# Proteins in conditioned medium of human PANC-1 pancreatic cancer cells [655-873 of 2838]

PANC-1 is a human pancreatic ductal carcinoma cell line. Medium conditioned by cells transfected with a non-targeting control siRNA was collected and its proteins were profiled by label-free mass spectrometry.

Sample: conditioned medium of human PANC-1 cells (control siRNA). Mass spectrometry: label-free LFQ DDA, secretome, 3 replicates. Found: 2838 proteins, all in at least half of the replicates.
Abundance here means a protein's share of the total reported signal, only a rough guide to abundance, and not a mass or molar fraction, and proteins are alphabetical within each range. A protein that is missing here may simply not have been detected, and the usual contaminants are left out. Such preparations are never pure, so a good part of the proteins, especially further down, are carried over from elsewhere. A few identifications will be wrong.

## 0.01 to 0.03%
Actin-like protein 6A (ACTL6A); Alpha-centractin (ACTR1A); Adenylosuccinate synthetase isozyme 2 (ADSS2); Afadin (AFDN); AH receptor-interacting protein (AIP); Aldo-keto reductase family 1 member A1 (AKR1A1); 4-trimethylaminobutyraldehyde dehydrogenase (ALDH9A1); Amphoterin-induced protein 2 (AMIGO2); Angiopoietin-related protein 4 (ANGPTL4); Acidic leucine-rich nuclear phosphoprotein 32 family member E (ANP32E); Annexin A1 (ANXA1); AP-1 complex subunit gamma-1 (AP1G1); ADP-ribosylation factor 1 (ARF1); Damage-control phosphatase ARMT1 (ARMT1); Copper transport protein ATOX1 (ATOX1); V-type proton ATPase subunit S1 (ATP6AP1); Attractin (ATRN).
BAG family molecular chaperone regulator 2 (BAG2); BAR/IMD domain-containing adapter protein 2-like 1 (BAIAP2L1); Branched-chain-amino-acid aminotransferase, cytosolic (BCAT1); BRCA2 and CDKN1A-interacting protein (BCCIP); Myc box-dependent-interacting protein 1 (BIN1); Bleomycin hydrolase (BLMH); Biliverdin reductase A (BLVRA); Flavin reductase (NADPH) (BLVRB); BolA-like protein 2 (BOLA2); 3'(2'),5'-bisphosphate nucleotidase 1 (BPNT1); Transcription factor BTF3 homolog 4 (BTF3L4); eIF5-mimic protein 2 (BZW1); eIF5-mimic protein 1 (BZW2); Complement component 1 Q subcomponent-binding protein, mitochondrial (C1QBP); Complement C3 (C3); Calcium-binding protein 39 (CAB39); Soluble calcium-activated nucleotidase 1 (CANT1).
Calnexin (CANX); F-actin-capping protein subunit alpha-2 (CAPZA2); Chromobox protein homolog 5 (CBX5); Cadherin-2 (CDH2); Carboxymethylenebutenolidase homolog (CMBL); Calponin-2 (CNN2); Coatomer subunit alpha (COPA); Coatomer subunit epsilon (COPE); COP9 signalosome complex subunit 2 (COPS2); Quinone oxidoreductase (CRYZ); Di-N-acetylchitobiase (CTBS); Cathepsin Z (CTSZ); Cullin-4B (CUL4B); CXXC motif containing zinc binding protein (CZIB); Drebrin (DBN1); ATP-dependent RNA helicase DDX1 (DDX1); ATP-dependent RNA helicase DHX15 (DHX15).
Dipeptidyl peptidase 3 (DPP3); Desmocollin-2 (DSC2); Ephrin-A1 (EFNA1); 116 kDa U5 small nuclear ribonucleoprotein component (EFTUD2); Epidermal growth factor receptor (EGFR); Eukaryotic translation initiation factor 1A, X-chromosomal (EIF1AX/EIF1AY); Eukaryotic translation initiation factor 2 subunit 2 (EIF2S2); Eukaryotic translation initiation factor 3 subunit D (EIF3D); Eukaryotic translation initiation factor 3 subunit E (EIF3E); Eukaryotic translation initiation factor 3 subunit F (EIF3F); Eukaryotic translation initiation factor 3 subunit M (EIF3M); Eukaryotic initiation factor 4A-III (EIF4A3); Eukaryotic translation initiation factor 4 gamma 2 (EIF4G2); Eukaryotic translation initiation factor 5 (EIF5); ELAV-like protein 1 (ELAVL1); Enolase-phosphatase E1 (ENOPH1); Band 4.1-like protein 2 (EPB41L2).
Enhancer of rudimentary homolog (ERH); Protein FAM50A (FAM50A); Phenylalanine--tRNA ligase beta subunit (FARSB); Flap endonuclease 1 (FEN1); Four and a half LIM domains protein 1 (FHL1); Peptidyl-prolyl cis-trans isomerase FKBP10 (FKBP10); Plasma alpha-L-fucosidase (FUCA2); Guanidinoacetate N-methyltransferase (GAMT); Guanine nucleotide-binding protein G(I)/G(S)/G(T) subunit beta-1 (GNB1); Glucosamine-6-phosphate deaminase 1 (GNPDA1); Glyoxylate reductase/hydroxypyruvate reductase (GRHPR); Glycogenin-1 (GYG1); Host cell factor 1 (HCFC1); Hepatocyte growth factor-regulated tyrosine kinase substrate (HGS); Hexokinase-1 (HK1); High mobility group protein HMG-I/HMG-Y (HMGA1); Non-histone chromosomal protein HMG-14 (HMGN1).
Heterogeneous nuclear ribonucleoprotein A0 (HNRNPA0); Heterogeneous nuclear ribonucleoprotein D-like (HNRNPDL); Heterogeneous nuclear ribonucleoprotein H3 (HNRNPH3); Heterogeneous nuclear ribonucleoprotein M (HNRNPM); Hypoxanthine-guanine phosphoribosyltransferase (HPRT1); Heat shock 70 kDa protein 13 (HSPA13); Heat shock 70 kDa protein 4L (HSPA4L); Hsp70-binding protein 1 (HSPBP1); Serine protease HTRA1 (HTRA1); Insulin-degrading enzyme (IDE); Gamma-interferon-inducible lysosomal thiol reductase (IFI30); Insulin-like growth factor-binding protein 7 (IGFBP7); Inositol monophosphatase 1 (IMPA1); Integrin alpha-5 (ITGA5); Integrin beta-like protein 1 (ITGBL1); Kinesin-1 heavy chain (KIF5B); Importin subunit alpha-1 (KPNA2).
Neural cell adhesion molecule L1 (L1CAM); Leucine-rich repeat-containing protein 59 (LRRC59); Latent-transforming growth factor beta-binding protein 4 (LTBP4); Protein LZIC (LZIC); Alpha-mannosidase 2 (MAN2A1); Beta-mannosidase (MANBA); Mesencephalic astrocyte-derived neurotrophic factor (MANF); Microtubule-associated protein RP/EB family member 1 (MAPRE1); Matrin-3 (MATR3); Methionine aminopeptidase 2 (METAP2); Multiple inositol polyphosphate phosphatase 1 (MINPP1); Myotrophin (MTPN); Exosome RNA helicase MTR4 (MTREX); Myeloid-derived growth factor (MYDGF); Myoferlin (MYOF); Nucleosome assembly protein 1-like 4 (NAP1L4); NEDD8 ubiquitin like modifier (NEDD8).
Na(+)/H(+) exchange regulatory cofactor NHE-RF1 (NHERF1); Protein Niban 2 (NIBAN2); Non-POU domain-containing octamer-binding protein (NONO); Nardilysin (NRDC); Nuclear transport factor 2 (NUTF2); Prolyl 3-hydroxylase 1 (P3H1); Platelet-activating factor acetylhydrolase IB subunit alpha1 (PAFAH1B3); Protein PBDC1 (PBDC1); Poly(rC)-binding protein 2 (PCBP2); 28 kDa heat- and acid-stable phosphoprotein (PDAP1); Pyridoxal kinase (PDXK); Phosphopentomutase (PGM2); Peptidyl-prolyl cis-trans isomerase NIMA-interacting 4 (PIN4); Phosphatidylinositol transfer protein beta isoform (PITPNB); Multifunctional procollagen lysine hydroxylase and glycosyltransferase LH3 (PLOD3); Protein phosphatase 1G (PPM1G); Serine/threonine-protein phosphatase 2A catalytic subunit beta isoform (PPP2CB).
Protein phosphatase 3 catalytic subunit alpha (PPP3CA); Calcineurin subunit B type 1 (PPP3R1); Serine/threonine-protein phosphatase 5 (PPP5C); Palmitoyl-protein thioesterase 1 (PPT1); Peroxiredoxin-4 (PRDX4); cAMP-dependent protein kinase type II-alpha regulatory subunit (PRKAR2A); Pre-mRNA-processing factor 19 (PRPF19); 26S proteasome regulatory subunit 7 (PSMC2); 26S proteasome regulatory subunit 6B (PSMC4); 26S proteasome regulatory subunit 8 (PSMC5); 26S proteasome non-ATPase regulatory subunit 11 (PSMD11); 26S proteasome non-ATPase regulatory subunit 13 (PSMD13); 26S proteasome non-ATPase regulatory subunit 3 (PSMD3); 26S proteasome non-ATPase regulatory subunit 5 (PSMD5); 26S proteasome non-ATPase regulatory subunit 6 (PSMD6); 26S proteasome non-ATPase regulatory subunit 7 (PSMD7); 26S proteasome non-ATPase regulatory subunit 9 (PSMD9).
Proteasome activator complex subunit 3 (PSME3); Prostaglandin reductase 1 (PTGR1); Inactive tyrosine-protein kinase 7 (PTK7); Serine/threonine-protein phosphatase 2A activator (PTPA); Transcriptional regulator protein Pur-beta (PURB); Poliovirus receptor (PVR); Glycogen phosphorylase, liver form (PYGL); Ran GTPase-activating protein 1 (RANGAP1); Histone-binding protein RBBP4 (RBBP4); RNA-binding protein 3 (RBM3); Transforming protein RhoA (RHOA); Ribonuclease 4 (RNASE4); Replication protein A 32 kDa subunit (RPA2); Replication protein A 14 kDa subunit (RPA3); Large ribosomal subunit protein uL1 (RPL10A); Large ribosomal subunit protein eL19 (RPL19); Large ribosomal subunit protein uL4 (RPL4).
Small ribosomal subunit protein eS17 (RPS17); Small ribosomal subunit protein uS5 (RPS2); Small ribosomal subunit protein eS6 (RPS6); Reticulon (RTN4); Serine--tRNA ligase, cytoplasmic (SARS1); Secernin-1 (SCRN1); Serpin H1 (SERPINH1); Splicing factor 1 (SF1); Splicing factor 3A subunit 3 (SF3A3); SH3 domain-containing kinase-binding protein 1 (SH3KBP1); Zinc transporter ZIP10 (SLC39A10); STE20-like serine/threonine-protein kinase (SLK); SWI/SNF complex subunit SMARCC2 (SMARCC2); Staphylococcal nuclease domain-containing protein 1 (SND1); Sortilin-related receptor (SORL1); Spermidine synthase (SRM); Signal recognition particle 9 kDa protein (SRP9).
Serine/arginine-rich splicing factor 3 (SRSF3); Syntaxin-7 (STX7); Activated RNA polymerase II transcriptional coactivator p15 (SUB1); Switch-associated protein 70 (SWAP70); Transcription elongation factor A protein 1 (TCEA1); Tissue factor pathway inhibitor (TFPI); Transforming growth factor beta-2 proprotein (TGFB2); Trans-Golgi network integral membrane protein 2 (TGOLN2); Thimet oligopeptidase (THOP1); Mitochondrial import inner membrane translocase subunit TIM50 (TIMM50); TIP41-like protein (TIPRL); Transmembrane protein 132A (TMEM132A); TP53-binding protein 1 (TP53BP1); Tetratricopeptide repeat protein 1 (TTC1); Twisted gastrulation protein homolog 1 (TWSG1); Alpha-taxilin (TXLNA); Ubiquitin-conjugating enzyme E2 D2 (UBE2D2/UBE2D3).
Ubiquitin-conjugating enzyme E2 G1 (UBE2G1); SUMO-conjugating enzyme UBC9 (UBE2I); NEDD8-conjugating enzyme Ubc12 (UBE2M); Ubiquitin carboxyl-terminal hydrolase isozyme L3 (UCHL3); Ubiquitin-fold modifier 1 (UFM1); UL16-binding protein 2 (ULBP2); General vesicular transport factor p115 (USO1); Ubiquitin carboxyl-terminal hydrolase 7 (USP7); Vasorin (VASN); Synaptic vesicle membrane protein VAT-1 homolog (VAT1); Vacuolar protein sorting-associated protein 29 (VPS29); Vacuolar protein sorting-associated protein VTA1 homolog (VTA1); Exportin-T (XPOT); Tyrosine--tRNA ligase, cytoplasmic (YARS1); Zinc finger protein ZPR1 (ZPR1).